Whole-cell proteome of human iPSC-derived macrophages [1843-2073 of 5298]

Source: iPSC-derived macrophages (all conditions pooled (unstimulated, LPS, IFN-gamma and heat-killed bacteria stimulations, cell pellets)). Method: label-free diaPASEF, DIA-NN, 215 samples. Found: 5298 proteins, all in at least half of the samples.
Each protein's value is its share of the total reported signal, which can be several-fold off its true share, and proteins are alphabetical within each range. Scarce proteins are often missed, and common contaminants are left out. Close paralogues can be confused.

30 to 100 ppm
- AASDHPPT, L-aminoadipate-semialdehyde dehydrogenase-phosphopantetheinyl transferase
- ABCE1, ATP-binding cassette sub-family E member 1
- ABR, Active breakpoint cluster region-related protein
- ACO1, Cytoplasmic aconitate hydratase
- ACOT11, Acyl-coenzyme A thioesterase 11
- ACOX1, Peroxisomal acyl-coenzyme A oxidase 1
- ADK, Adenosine kinase
- ADPGK, ADP-dependent glucokinase
- ADPRS, ADP-ribosylhydrolase ARH3
- AGK, Acylglycerol kinase, mitochondrial
- AGL, Glycogen debranching enzyme
- ALDH6A1, Methylmalonate-semialdehyde/malonate-semialdehyde dehydrogenase [acylating], mitochondrial
- AMPD2, AMP deaminase 2
- AP1G1, AP-1 complex subunit gamma-1
- AP1G2, AP-1 complex subunit gamma-like 2
- APOL2, Apolipoprotein L2
- APOO, MICOS complex subunit MIC26
- ARFGAP2, ADP-ribosylation factor GTPase-activating protein 2
- ARHGAP25, Rho GTPase-activating protein 25
- ARHGAP26, Rho GTPase-activating protein 26
- ARHGAP35, Rho GTPase-activating protein 35
- ARHGEF7, Rho guanine nucleotide exchange factor 7
- ARMC8, Armadillo repeat-containing protein 8
- ATOX1, Copper transport protein ATOX1
- BABAM2, BRISC and BRCA1-A complex member 2
- BACC1, BPTF-associated chromatin complex component 1
- BTF3, Transcription factor BTF3
- BTK, Tyrosine-protein kinase BTK
- C1QA, Complement C1q subcomponent subunit A
- CAD, Multifunctional protein CAD
- CASP7, Caspase-7
- CBL, E3 ubiquitin-protein ligase CBL
- CBX1, Chromobox protein homolog 1
- CCDC47, PAT complex subunit CCDC47
- CHMP4A, Charged multivesicular body protein 4a
- CHMP5, Charged multivesicular body protein 5
- CHMP6, Charged multivesicular body protein 6
- CIAPIN1, Anamorsin
- CLNS1A, Methylosome subunit pICln
- CLPB, Mitochondrial disaggregase
- CLPTM1, Putative lipid scramblase CLPTM1
- CLPX, ATP-dependent clpX-like chaperone, mitochondrial
- COPG2, Coatomer subunit gamma-2
- COPS4, COP9 signalosome complex subunit 4
- CPT1A, Carnitine O-palmitoyltransferase 1, liver isoform
- CRAT, Carnitine O-acetyltransferase
- CSNK2A2, Casein kinase II subunit alpha'
- CSTF2, Cleavage stimulation factor subunit 2
- CUL3, Cullin-3
- DAD1, Dolichyl-diphosphooligosaccharide--protein glycosyltransferase subunit DAD1
- DAGLB, Diacylglycerol lipase-beta
- DCAF7, DDB1- and CUL4-associated factor 7
- DDAH2, Putative hydrolase DDAH2
- DDI2, Protein DDI1 homolog 2
- DDX21, Nucleolar RNA helicase 2
- DDX46, Probable ATP-dependent RNA helicase DDX46
- DENND4B, DENN domain-containing protein 4B
- DENND4C, DENN domain-containing protein 4C
- DNPEP, Aspartyl aminopeptidase
- DPP9, Dipeptidyl peptidase 9
- DUT, Deoxyuridine 5'-triphosphate nucleotidohydrolase, mitochondrial
- DYSF, Dysferlin
- ECM1, Extracellular matrix protein 1
- EIF1AX, Eukaryotic translation initiation factor 1A, X-chromosomal
- EIF4A2, Eukaryotic initiation factor 4A-II
- EPB41L2, Band 4.1-like protein 2
- EPN1, Epsin-1
- ERGIC1, Endoplasmic reticulum-Golgi intermediate compartment protein 1
- EVI2B, Protein EVI2B
- FAM114A2, Protein FAM114A2
- FAM162A, Protein FAM162A
- FARSA, Phenylalanine--tRNA ligase alpha subunit
- GAMT, Guanidinoacetate N-methyltransferase
- GBP1, Guanylate-binding protein 1
- GFUS, GDP-L-fucose synthase
- GIGYF2, GRB10-interacting GYF protein 2
- GK, Glycerol kinase
- GLUL, Glutamine synthetase
- GMPR2, GMP reductase 2
- GNL1, Guanine nucleotide-binding protein-like 1
- GPD1L, Glycerol-3-phosphate dehydrogenase 1-like protein
- GTF2F2, General transcription factor IIF subunit 2
- GTPBP1, GTP-binding protein 1
- H1-10, Histone H1.10
- HIBCH, 3-hydroxyisobutyryl-CoA hydrolase, mitochondrial
- HNRNPLL, Heterogeneous nuclear ribonucleoprotein L-like
- HNRNPUL1, Heterogeneous nuclear ribonucleoprotein U-like protein 1
- HTRA2, Serine protease HTRA2, mitochondrial
- HYCC1, Hyccin
- IER5, Immediate early response gene 5 protein
- IKBKG, NF-kappa-B essential modulator
- IL1RAP, Interleukin-1 receptor accessory protein
- INF2, Inverted formin-2
- INPPL1, Phosphatidylinositol 3,4,5-trisphosphate 5-phosphatase 2
- ITGA4, Integrin alpha-4
- ITGAX, Integrin alpha-X
- ITSN2, Intersectin-2
- KIAA0930, Uncharacterized protein KIAA0930
- KIF2A, Kinesin-like protein KIF2A
- KRT19, Keratin, type I cytoskeletal 19
- LACC1, Purine nucleoside phosphorylase LACC1
- LAMTOR4, Ragulator complex protein LAMTOR4
- LDAH, Lipid droplet-associated hydrolase
- LNPK, Endoplasmic reticulum junction formation protein lunapark
- LRPAP1, Alpha-2-macroglobulin receptor-associated protein
- LRRC25, Leucine-rich repeat-containing protein 25
- LRSAM1, E3 ubiquitin-protein ligase LRSAM1
- MAGT1, Dolichyl-diphosphooligosaccharide--protein glycosyltransferase subunit MAGT1
- MBOAT7, Membrane-bound acylglycerophosphatidylinositol O-acyltransferase MBOAT7
- METAP2, Methionine aminopeptidase 2
- MIA2, Melanoma inhibitory activity protein 2
- MICOS13, MICOS complex subunit MIC13
- MMAB, Corrinoid adenosyltransferase MMAB
- MROH1, Maestro heat-like repeat-containing protein family member 1
- MRPL11, Large ribosomal subunit protein uL11m
- MRPL17, Large ribosomal subunit protein bL17m
- MRPS11, Small ribosomal subunit protein uS11m
- MRPS28, Small ribosomal subunit protein bS1m
- MRPS7, Small ribosomal subunit protein uS7m
- MTMR6, Phosphatidylinositol-3,5-bisphosphate 3-phosphatase MTMR6
- MVB12A, Multivesicular body subunit 12A
- MYO5A, Unconventional myosin-Va
- NAA50, N-alpha-acetyltransferase 50
- NDUFA5, NADH dehydrogenase [ubiquinone] 1 alpha subcomplex subunit 5
- NDUFA8, NADH dehydrogenase [ubiquinone] 1 alpha subcomplex subunit 8
- NDUFB5, NADH dehydrogenase [ubiquinone] 1 beta subcomplex subunit 5, mitochondrial
- NDUFB7, NADH dehydrogenase [ubiquinone] 1 beta subcomplex subunit 7
- NDUFS5, NADH dehydrogenase [ubiquinone] iron-sulfur protein 5
- NDUFS6, NADH dehydrogenase [ubiquinone] iron-sulfur protein 6, mitochondrial
- NFATC2, Nuclear factor of activated T-cells, cytoplasmic 2
- NIF3L1, NIF3-like protein 1
- NIT1, Deaminated glutathione amidase
- NT5C2, Cytosolic purine 5'-nucleotidase
- NUP54, Nucleoporin p54
- NUP88, Nuclear pore complex protein Nup88
- NUP98, Nuclear pore complex protein Nup98-Nup96
- NUTF2, Nuclear transport factor 2
- OGFRL1, Opioid growth factor receptor-like protein 1
- OPA1, Dynamin-like GTPase OPA1, mitochondrial
- OS9, Protein OS-9
- OSBPL8, Oxysterol-binding protein-related protein 8
- OSBPL9, Oxysterol-binding protein-related protein 9
- PAIP1, Polyadenylate-binding protein-interacting protein 1
- PDAP1, 28 kDa heat- and acid-stable phosphoprotein
- PDE12, 2',5'-phosphodiesterase 12
- PDHX, Pyruvate dehydrogenase protein X component, mitochondrial
- PDK3, [Pyruvate dehydrogenase (acetyl-transferring)] kinase isozyme 3, mitochondrial
- PECAM1, Platelet endothelial cell adhesion molecule
- PEX14, Peroxisomal membrane protein PEX14
- PIP5K1C, Phosphatidylinositol 4-phosphate 5-kinase type-1 gamma
- PITPNA, Phosphatidylinositol transfer protein alpha isoform
- PLAUR, Urokinase plasminogen activator surface receptor
- PLGRKT, Plasminogen receptor (KT)
- PMM2, Phosphomannomutase 2
- PNPO, Pyridoxine-5'-phosphate oxidase
- PPIE, Peptidyl-prolyl cis-trans isomerase E
- PPIL1, Peptidyl-prolyl cis-trans isomerase-like 1
- PPM1F, Protein phosphatase 1F
- PPP1R21, Protein phosphatase 1 regulatory subunit 21
- PPP1R9B, Neurabin-2
- PPP2R5D, Serine/threonine-protein phosphatase 2A 56 kDa regulatory subunit delta isoform
- PPP4R1, Serine/threonine-protein phosphatase 4 regulatory subunit 1
- PPP6C, Serine/threonine-protein phosphatase 6 catalytic subunit
- PREB, Guanine nucleotide-exchange factor SEC12
- PRPF40A, Pre-mRNA-processing factor 40 homolog A
- PRPS2, Ribose-phosphate pyrophosphokinase 2
- PRRC2C, Protein PRRC2C
- PSMB5, Proteasome subunit beta type-5
- PSMB8, Proteasome subunit beta type-8
- PSPH, Phosphoserine phosphatase
- PSTPIP1, Proline-serine-threonine phosphatase-interacting protein 1
- PTBP3, Polypyrimidine tract-binding protein 3
- PTPN23, Tyrosine-protein phosphatase non-receptor type 23
- PTPRJ, Receptor-type tyrosine-protein phosphatase eta
- RAB12, Ras-related protein Rab-12
- RAB29, Ras-related protein Rab-7L1
- RAB3GAP2, Rab3 GTPase-activating protein non-catalytic subunit
- RANBP2, E3 SUMO-protein ligase RanBP2
- RANBP3, Ran-binding protein 3
- RBM25, RNA-binding protein 25
- RBM4, RNA-binding protein 4
- RDH13, Retinol dehydrogenase 13
- RIPK3, Receptor-interacting serine/threonine-protein kinase 3
- RMDN1, Regulator of microtubule dynamics protein 1
- RRAS, Ras-related protein R-Ras
- RTRAF, RNA transcription, translation and transport factor protein
- RUFY1, RUN and FYVE domain-containing protein 1
- SAE1, SUMO-activating enzyme subunit 1
- SAFB2, Scaffold attachment factor B2
- SCYL1, N-terminal kinase-like protein
- SEC23A, Protein transport protein Sec23A
- SHMT1, Serine hydroxymethyltransferase, cytosolic
- SHPK, Sedoheptulokinase
- SMARCC2, SWI/SNF complex subunit SMARCC2
- SORD, Sorbitol dehydrogenase
- SPECC1, Cytospin-B
- SPP1, Osteopontin
- SQSTM1, Sequestosome-1
- SRP72, Signal recognition particle subunit SRP72
- SRPRA, Signal recognition particle receptor subunit alpha
- SRSF11, Serine/arginine-rich splicing factor 11
- SRSF5, Serine/arginine-rich splicing factor 5
- STIM1, Stromal interaction molecule 1
- STRN, Striatin
- STUB1, E3 ubiquitin-protein ligase CHIP
- TAGLN, Transgelin
- TBCK, TBC domain-containing protein kinase-like protein
- TCERG1, Transcription elongation regulator 1
- TIMM44, Mitochondrial import inner membrane translocase subunit TIM44
- TMEM14C, Transmembrane protein 14C
- TMT1A, Thiol S-methyltransferase TMT1A
- TNFAIP8, Tumor necrosis factor alpha-induced protein 8
- TNFAIP8L2, Tumor necrosis factor alpha-induced protein 8-like protein 2
- TOMM34, Mitochondrial import receptor subunit TOM34
- TRAPPC3, Trafficking protein particle complex subunit 3
- TTN, Titin
- TTYH3, Protein tweety homolog 3
- TUSC2, Tumor suppressor candidate 2
- TWF1, Twinfilin-1
- TXLNA, Alpha-taxilin
- U2SURP, U2 snRNP-associated SURP motif-containing protein
- UBA7, Ubiquitin-like modifier-activating enzyme 7
- UBLCP1, Ubiquitin-like domain-containing CTD phosphatase 1
- UCHL5, Ubiquitin carboxyl-terminal hydrolase isozyme L5
- UMPS, Uridine 5'-monophosphate synthase
- USP10, Ubiquitin carboxyl-terminal hydrolase 10
- VPS33A, Vacuolar protein sorting-associated protein 33A
- VPS53, Vacuolar protein sorting-associated protein 53 homolog
- WASHC4, WASH complex subunit 4
- WDFY3, WD repeat and FYVE domain-containing protein 3
- ZPR1, Zinc finger protein ZPR1